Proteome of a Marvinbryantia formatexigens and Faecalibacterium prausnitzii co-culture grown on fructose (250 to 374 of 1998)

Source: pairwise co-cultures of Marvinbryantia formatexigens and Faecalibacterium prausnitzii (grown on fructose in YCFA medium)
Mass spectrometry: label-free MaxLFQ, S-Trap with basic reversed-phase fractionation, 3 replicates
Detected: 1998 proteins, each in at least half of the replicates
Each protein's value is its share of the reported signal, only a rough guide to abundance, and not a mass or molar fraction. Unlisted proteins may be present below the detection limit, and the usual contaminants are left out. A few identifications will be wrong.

{"gene or accession": "EET61610.1", "protein name": "ferredoxin--NADP+ reductase, subunit alpha", "matched species": "Marvinbryantia formatexigens", "abundance (%)": 0.076}
{"gene or accession": "EET61572.1", "protein name": "hypothetical protein BRYFOR_06255", "matched species": "Marvinbryantia formatexigens", "abundance (%)": 0.075}
{"gene or accession": "WP_005936441.1", "protein name": "glutamine--tRNA ligase/YqeY domain fusion protein", "matched species": "Faecalibacterium prausnitzii", "abundance (%)": 0.075}
{"gene or accession": "WP_005933380.1", "protein name": "alanine--tRNA ligase", "matched species": "Faecalibacterium prausnitzii", "abundance (%)": 0.075}
{"gene or accession": "WP_005928481.1", "protein name": "transketolase family protein", "matched species": "Faecalibacterium prausnitzii", "abundance (%)": 0.074}
{"gene or accession": "WP_005936447.1", "protein name": "cysteine synthase A", "matched species": "Faecalibacterium prausnitzii", "abundance (%)": 0.074}
{"gene or accession": "EET61668.1", "protein name": "formate--tetrahydrofolate ligase", "matched species": "Marvinbryantia formatexigens", "abundance (%)": 0.074}
{"gene or accession": "WP_005936542.1", "protein name": "valine--tRNA ligase", "matched species": "Faecalibacterium prausnitzii", "abundance (%)": 0.073}
{"gene or accession": "WP_005932298.1", "protein name": "proline--tRNA ligase", "matched species": "Faecalibacterium prausnitzii", "abundance (%)": 0.073}
{"gene or accession": "WP_005935445.1", "protein name": "hypothetical protein", "matched species": "Faecalibacterium prausnitzii", "abundance (%)": 0.073}
{"gene or accession": "WP_005932252.1", "protein name": "ATP-binding cassette domain-containing protein", "matched species": "Faecalibacterium prausnitzii", "abundance (%)": 0.072}
{"gene or accession": "WP_005934211.1", "protein name": "4-hydroxy-tetrahydrodipicolinate synthase", "matched species": "Faecalibacterium prausnitzii", "abundance (%)": 0.072}
{"gene or accession": "WP_005931599.1", "protein name": "YbaB/EbfC family nucleoid-associated protein", "matched species": "Faecalibacterium prausnitzii", "abundance (%)": 0.071}
{"gene or accession": "EET58798.1", "protein name": "2-dehydro-3-deoxyphosphogluconate aldolase/4-hydroxy-2-oxoglutarate aldolase", "matched species": "Marvinbryantia formatexigens", "abundance (%)": 0.071}
{"gene or accession": "EET60714.1", "protein name": "ethanolamine ammonia-lyase, light subunit", "matched species": "Marvinbryantia formatexigens", "abundance (%)": 0.07}
{"gene or accession": "WP_097772530.1", "protein name": "glycine--tRNA ligase", "matched species": "Faecalibacterium prausnitzii", "abundance (%)": 0.07}
{"gene or accession": "WP_097771118.1", "protein name": "tyrosine--tRNA ligase", "matched species": "Faecalibacterium prausnitzii", "abundance (%)": 0.07}
{"gene or accession": "WP_035394885.1", "protein name": "M3 family oligoendopeptidase", "matched species": "Faecalibacterium prausnitzii", "abundance (%)": 0.069}
{"gene or accession": "WP_035394477.1", "protein name": "aspartate carbamoyltransferase", "matched species": "Faecalibacterium prausnitzii", "abundance (%)": 0.069}
{"gene or accession": "WP_035394610.1", "protein name": "glutamate--tRNA ligase", "matched species": "Faecalibacterium prausnitzii", "abundance (%)": 0.069}
{"gene or accession": "WP_005931783.1", "protein name": "putative lipase/acylhydrolase", "matched species": "Faecalibacterium prausnitzii", "abundance (%)": 0.069}
{"gene or accession": "EET58206.1", "protein name": "polyribonucleotide nucleotidyltransferase", "matched species": "Marvinbryantia formatexigens", "abundance (%)": 0.068}
{"gene or accession": "WP_005930190.1", "protein name": "phosphoenolpyruvate--protein phosphotransferase", "matched species": "Faecalibacterium prausnitzii", "abundance (%)": 0.068}
{"gene or accession": "WP_050762763.1", "protein name": "M24 family metallopeptidase", "matched species": "Faecalibacterium prausnitzii", "abundance (%)": 0.068}
{"gene or accession": "WP_099357179.1", "protein name": "DivIVA domain-containing protein", "matched species": "Faecalibacterium prausnitzii", "abundance (%)": 0.067}
{"gene or accession": "EET58499.1", "protein name": "hypothetical protein BRYFOR_09506", "matched species": "Marvinbryantia formatexigens", "abundance (%)": 0.066}
{"gene or accession": "WP_005935303.1", "protein name": "DUF561 domain-containing protein", "matched species": "Faecalibacterium prausnitzii", "abundance (%)": 0.066}
{"gene or accession": "WP_005931471.1", "protein name": "tagaturonate reductase", "matched species": "Faecalibacterium prausnitzii", "abundance (%)": 0.065}
{"gene or accession": "EET60709.1", "protein name": "BMC domain protein", "matched species": "Marvinbryantia formatexigens", "abundance (%)": 0.065}
{"gene or accession": "WP_005931205.1", "protein name": "arginine--tRNA ligase", "matched species": "Faecalibacterium prausnitzii", "abundance (%)": 0.065}
{"gene or accession": "WP_005934521.1", "protein name": "cysteine desulfurase", "matched species": "Faecalibacterium prausnitzii", "abundance (%)": 0.064}
{"gene or accession": "EET59591.1", "protein name": "hypothetical protein BRYFOR_08449", "matched species": "Marvinbryantia formatexigens", "abundance (%)": 0.064}
{"gene or accession": "EET60645.1", "protein name": "trypsin", "matched species": "Marvinbryantia formatexigens", "abundance (%)": 0.064}
{"gene or accession": "EET62672.1", "protein name": "3-oxoacyl-[acyl-carrier-protein] reductase", "matched species": "Marvinbryantia formatexigens", "abundance (%)": 0.063}
{"gene or accession": "EET62688.1", "protein name": "glucose-6-phosphate isomerase", "matched species": "Marvinbryantia formatexigens", "abundance (%)": 0.063}
{"gene or accession": "EET58426.1", "protein name": "ribosomal protein L27", "matched species": "Marvinbryantia formatexigens", "abundance (%)": 0.063}
{"gene or accession": "WP_005931526.1", "protein name": "toxic anion resistance protein", "matched species": "Faecalibacterium prausnitzii", "abundance (%)": 0.062}
{"gene or accession": "WP_005930161.1", "protein name": "UDP-N-acetylglucosamine diphosphorylase", "matched species": "Faecalibacterium prausnitzii", "abundance (%)": 0.062}
{"gene or accession": "EET61662.1", "protein name": "4Fe-4S binding domain protein", "matched species": "Marvinbryantia formatexigens", "abundance (%)": 0.061}
{"gene or accession": "WP_005934703.1", "protein name": "redox-regulated ATPase YchF", "matched species": "Faecalibacterium prausnitzii", "abundance (%)": 0.061}
{"gene or accession": "WP_005931438.1", "protein name": "5-dehydro-4-deoxy-D-glucuronate isomerase", "matched species": "Faecalibacterium prausnitzii", "abundance (%)": 0.061}
{"gene or accession": "WP_005931401.1", "protein name": "mannonate dehydratase", "matched species": "Faecalibacterium prausnitzii", "abundance (%)": 0.059}
{"gene or accession": "WP_035394617.1", "protein name": "RICIN domain-containing protein", "matched species": "Faecalibacterium prausnitzii", "abundance (%)": 0.059}
{"gene or accession": "EET60821.1", "protein name": "hypothetical protein BRYFOR_07284", "matched species": "Marvinbryantia formatexigens", "abundance (%)": 0.059}
{"gene or accession": "EET60113.1", "protein name": "ribosomal protein L14", "matched species": "Marvinbryantia formatexigens", "abundance (%)": 0.059}
{"gene or accession": "WP_099357267.1", "protein name": "KH domain-containing protein", "matched species": "Faecalibacterium prausnitzii", "abundance (%)": 0.057}
{"gene or accession": "WP_005929276.1", "protein name": "orotidine-5'-phosphate decarboxylase", "matched species": "Faecalibacterium prausnitzii", "abundance (%)": 0.057}
{"gene or accession": "WP_005936494.1", "protein name": "dTDP-4-dehydrorhamnose reductase", "matched species": "Faecalibacterium prausnitzii", "abundance (%)": 0.057}
{"gene or accession": "WP_005932707.1", "protein name": "UDP-N-acetylmuramoyl-L-alanine--D-glutamate ligase", "matched species": "Faecalibacterium prausnitzii", "abundance (%)": 0.057}
{"gene or accession": "EET60699.1", "protein name": "ethanolamine utilization protein EutQ", "matched species": "Marvinbryantia formatexigens", "abundance (%)": 0.057}
{"gene or accession": "EET58970.1", "protein name": "ribosomal protein S12", "matched species": "Marvinbryantia formatexigens", "abundance (%)": 0.057}
{"gene or accession": "EET62674.1", "protein name": "putative acetyl-CoA carboxylase, biotin carboxyl carrier protein", "matched species": "Marvinbryantia formatexigens", "abundance (%)": 0.057}
{"gene or accession": "EET60121.1", "protein name": "ribosomal protein L30", "matched species": "Marvinbryantia formatexigens", "abundance (%)": 0.057}
{"gene or accession": "EET58419.1", "protein name": "Transketolase, thiamine diphosphate binding domain protein", "matched species": "Marvinbryantia formatexigens", "abundance (%)": 0.057}
{"gene or accession": "WP_005934255.1", "protein name": "rRNA maturation RNase YbeY", "matched species": "Faecalibacterium prausnitzii", "abundance (%)": 0.057}
{"gene or accession": "WP_035394508.1", "protein name": "TIGR03905 family TSCPD domain-containing protein", "matched species": "Faecalibacterium prausnitzii", "abundance (%)": 0.056}
{"gene or accession": "WP_005931574.1", "protein name": "sugar ABC transporter ATP-binding protein", "matched species": "Faecalibacterium prausnitzii", "abundance (%)": 0.056}
{"gene or accession": "WP_035394642.1", "protein name": "NTP transferase domain-containing protein", "matched species": "Faecalibacterium prausnitzii", "abundance (%)": 0.056}
{"gene or accession": "WP_099357311.1", "protein name": "FMN-binding protein", "matched species": "Faecalibacterium prausnitzii", "abundance (%)": 0.056}
{"gene or accession": "EET62832.1", "protein name": "electron transport complex, RnfABCDGE type, C subunit", "matched species": "Marvinbryantia formatexigens", "abundance (%)": 0.055}
{"gene or accession": "EET59394.1", "protein name": "3-isopropylmalate dehydratase, small subunit", "matched species": "Marvinbryantia formatexigens", "abundance (%)": 0.055}
{"gene or accession": "WP_035393983.1", "protein name": "hypothetical protein", "matched species": "Faecalibacterium prausnitzii", "abundance (%)": 0.055}
{"gene or accession": "EET62363.1", "protein name": "co-chaperonin GroES", "matched species": "Marvinbryantia formatexigens", "abundance (%)": 0.054}
{"gene or accession": "EET62789.1", "protein name": "ABC transporter, solute-binding protein", "matched species": "Marvinbryantia formatexigens", "abundance (%)": 0.054}
{"gene or accession": "EET58220.1", "protein name": "ribosomal protein S21", "matched species": "Marvinbryantia formatexigens", "abundance (%)": 0.054}
{"gene or accession": "WP_005933122.1", "protein name": "aminopeptidase", "matched species": "Faecalibacterium prausnitzii", "abundance (%)": 0.054}
{"gene or accession": "WP_005934476.1", "protein name": "6-phosphofructokinase", "matched species": "Faecalibacterium prausnitzii", "abundance (%)": 0.053}
{"gene or accession": "WP_005930411.1", "protein name": "peptide chain release factor 2", "matched species": "Faecalibacterium prausnitzii", "abundance (%)": 0.053}
{"gene or accession": "EET58207.1", "protein name": "ribosomal protein S15", "matched species": "Marvinbryantia formatexigens", "abundance (%)": 0.053}
{"gene or accession": "EET61188.1", "protein name": "phosphoribosylaminoimidazolesuccinocarboxamide synthase", "matched species": "Marvinbryantia formatexigens", "abundance (%)": 0.053}
{"gene or accession": "WP_005928825.1", "protein name": "glycoside hydrolase family 2 protein", "matched species": "Faecalibacterium prausnitzii", "abundance (%)": 0.053}
{"gene or accession": "EET60861.1", "protein name": "aconitase domain protein", "matched species": "Marvinbryantia formatexigens", "abundance (%)": 0.052}
{"gene or accession": "EET60110.1", "protein name": "ribosomal protein L16", "matched species": "Marvinbryantia formatexigens", "abundance (%)": 0.052}
{"gene or accession": "EET60836.1", "protein name": "putative chlorophyll synthesis pathway protein BchC", "matched species": "Marvinbryantia formatexigens", "abundance (%)": 0.052}
{"gene or accession": "WP_035394155.1", "protein name": "twin-arginine translocation signal domain-containing protein", "matched species": "Faecalibacterium prausnitzii", "abundance (%)": 0.052}
{"gene or accession": "WP_005934452.1", "protein name": "hypothetical protein", "matched species": "Faecalibacterium prausnitzii", "abundance (%)": 0.052}
{"gene or accession": "EET60124.1", "protein name": "adenylate kinase", "matched species": "Marvinbryantia formatexigens", "abundance (%)": 0.052}
{"gene or accession": "WP_005931457.1", "protein name": "APC family permease", "matched species": "Faecalibacterium prausnitzii", "abundance (%)": 0.051}
{"gene or accession": "EET58402.1", "protein name": "ribosomal protein S18", "matched species": "Marvinbryantia formatexigens", "abundance (%)": 0.051}
{"gene or accession": "EET61660.1", "protein name": "4Fe-4S binding domain protein", "matched species": "Marvinbryantia formatexigens", "abundance (%)": 0.051}
{"gene or accession": "EET62158.1", "protein name": "S1 RNA binding domain protein", "matched species": "Marvinbryantia formatexigens", "abundance (%)": 0.051}
{"gene or accession": "WP_005934221.1", "protein name": "tRNA guanosine(34) transglycosylase Tgt", "matched species": "Faecalibacterium prausnitzii", "abundance (%)": 0.051}
{"gene or accession": "WP_035393488.1", "protein name": "thioredoxin, partial", "matched species": "Faecalibacterium prausnitzii", "abundance (%)": 0.05}
{"gene or accession": "EET61609.1", "protein name": "glutamate synthase (NADPH), homotetrameric", "matched species": "Marvinbryantia formatexigens", "abundance (%)": 0.05}
{"gene or accession": "EET61837.1", "protein name": "hypothetical protein BRYFOR_06029", "matched species": "Marvinbryantia formatexigens", "abundance (%)": 0.05}
{"gene or accession": "WP_035394198.1", "protein name": "SPFH/Band 7/PHB domain protein", "matched species": "Faecalibacterium prausnitzii", "abundance (%)": 0.049}
{"gene or accession": "EET60118.1", "protein name": "ribosomal protein L6", "matched species": "Marvinbryantia formatexigens", "abundance (%)": 0.049}
{"gene or accession": "WP_005933865.1", "protein name": "flavodoxin-dependent (E)-4-hydroxy-3-methylbut-2-enyl-diphosphate synthase", "matched species": "Faecalibacterium prausnitzii", "abundance (%)": 0.049}
{"gene or accession": "WP_035393660.1", "protein name": "FprA family A-type flavoprotein", "matched species": "Faecalibacterium prausnitzii", "abundance (%)": 0.048}
{"gene or accession": "WP_147585100.1", "protein name": "phosphoribosylformylglycinamidine synthase", "matched species": "Faecalibacterium prausnitzii", "abundance (%)": 0.048}
{"gene or accession": "WP_035394699.1", "protein name": "ROK family glucokinase", "matched species": "Faecalibacterium prausnitzii", "abundance (%)": 0.048}
{"gene or accession": "EET61667.1", "protein name": "Formiminotransferase-cyclodeaminase", "matched species": "Marvinbryantia formatexigens", "abundance (%)": 0.048}
{"gene or accession": "EET62601.1", "protein name": "ATP synthase F1, alpha subunit", "matched species": "Marvinbryantia formatexigens", "abundance (%)": 0.048}
{"gene or accession": "EET60930.1", "protein name": "hemerythrin HHE cation binding domain protein", "matched species": "Marvinbryantia formatexigens", "abundance (%)": 0.048}
{"gene or accession": "WP_005931050.1", "protein name": "pyruvate kinase", "matched species": "Faecalibacterium prausnitzii", "abundance (%)": 0.047}
{"gene or accession": "WP_099357345.1", "protein name": "SDR family oxidoreductase", "matched species": "Faecalibacterium prausnitzii", "abundance (%)": 0.047}
{"gene or accession": "WP_005928748.1", "protein name": "thioesterase family protein", "matched species": "Faecalibacterium prausnitzii", "abundance (%)": 0.047}
{"gene or accession": "WP_005932193.1", "protein name": "phosphoribosylformylglycinamidine cyclo-ligase", "matched species": "Faecalibacterium prausnitzii", "abundance (%)": 0.047}
{"gene or accession": "WP_035395069.1", "protein name": "C69 family dipeptidase", "matched species": "Faecalibacterium prausnitzii", "abundance (%)": 0.047}
{"gene or accession": "EET62369.1", "protein name": "putative IMP dehydrogenase", "matched species": "Marvinbryantia formatexigens", "abundance (%)": 0.046}
{"gene or accession": "WP_005930383.1", "protein name": "NADPH-dependent glutamate synthase", "matched species": "Faecalibacterium prausnitzii", "abundance (%)": 0.046}
{"gene or accession": "WP_005935438.1", "protein name": "TPM domain-containing protein", "matched species": "Faecalibacterium prausnitzii", "abundance (%)": 0.046}
{"gene or accession": "EET62771.1", "protein name": "ribosomal protein L9", "matched species": "Marvinbryantia formatexigens", "abundance (%)": 0.046}
{"gene or accession": "WP_005934224.1", "protein name": "preprotein translocase subunit YajC", "matched species": "Faecalibacterium prausnitzii", "abundance (%)": 0.045}
{"gene or accession": "EET61615.1", "protein name": "DNA-binding regulatory protein, YebC/PmpR family", "matched species": "Marvinbryantia formatexigens", "abundance (%)": 0.045}
{"gene or accession": "EET62315.1", "protein name": "putative leucine--tRNA ligase", "matched species": "Marvinbryantia formatexigens", "abundance (%)": 0.045}
{"gene or accession": "WP_005928879.1", "protein name": "argininosuccinate synthase", "matched species": "Faecalibacterium prausnitzii", "abundance (%)": 0.045}
{"gene or accession": "WP_005935295.1", "protein name": "acyl carrier protein", "matched species": "Faecalibacterium prausnitzii", "abundance (%)": 0.045}
{"gene or accession": "WP_050762810.1", "protein name": "threonine--tRNA ligase", "matched species": "Faecalibacterium prausnitzii", "abundance (%)": 0.045}
{"gene or accession": "EET62754.1", "protein name": "cobalt chelatase (CbiK)", "matched species": "Marvinbryantia formatexigens", "abundance (%)": 0.044}
{"gene or accession": "WP_082210798.1", "protein name": "recombinase RecA", "matched species": "Faecalibacterium prausnitzii", "abundance (%)": 0.044}
{"gene or accession": "EET61060.1", "protein name": "hypothetical protein BRYFOR_07128", "matched species": "Marvinbryantia formatexigens", "abundance (%)": 0.044}
{"gene or accession": "EET61104.1", "protein name": "hypothetical protein BRYFOR_06748", "matched species": "Marvinbryantia formatexigens", "abundance (%)": 0.044}
{"gene or accession": "WP_005932665.1", "protein name": "sporulation protein YtfJ", "matched species": "Faecalibacterium prausnitzii", "abundance (%)": 0.044}
{"gene or accession": "EET60791.1", "protein name": "sugar ABC transporter, periplasmic sugar-binding protein", "matched species": "Marvinbryantia formatexigens", "abundance (%)": 0.044}
{"gene or accession": "WP_005933383.1", "protein name": "histidine triad nucleotide-binding protein", "matched species": "Faecalibacterium prausnitzii", "abundance (%)": 0.044}
{"gene or accession": "EET62219.1", "protein name": "dihydrodipicolinate synthase", "matched species": "Marvinbryantia formatexigens", "abundance (%)": 0.044}
{"gene or accession": "WP_035394769.1", "protein name": "histidine--tRNA ligase", "matched species": "Faecalibacterium prausnitzii", "abundance (%)": 0.043}
{"gene or accession": "WP_035393570.1", "protein name": "UTP--glucose-1-phosphate uridylyltransferase", "matched species": "Faecalibacterium prausnitzii", "abundance (%)": 0.043}
{"gene or accession": "WP_005929208.1", "protein name": "M18 family aminopeptidase", "matched species": "Faecalibacterium prausnitzii", "abundance (%)": 0.043}
{"gene or accession": "WP_035393397.1", "protein name": "DegV family protein", "matched species": "Faecalibacterium prausnitzii", "abundance (%)": 0.043}
{"gene or accession": "WP_005933848.1", "protein name": "Asp23/Gls24 family envelope stress response protein", "matched species": "Faecalibacterium prausnitzii", "abundance (%)": 0.043}
{"gene or accession": "EET60937.1", "protein name": "bacterial transferase hexapeptide repeat protein", "matched species": "Marvinbryantia formatexigens", "abundance (%)": 0.043}
{"gene or accession": "EET62019.1", "protein name": "malic enzyme, NAD binding domain protein", "matched species": "Marvinbryantia formatexigens", "abundance (%)": 0.043}
{"gene or accession": "WP_005932199.1", "protein name": "phosphoribosylaminoimidazolecarboxamide formyltransferase", "matched species": "Faecalibacterium prausnitzii", "abundance (%)": 0.043}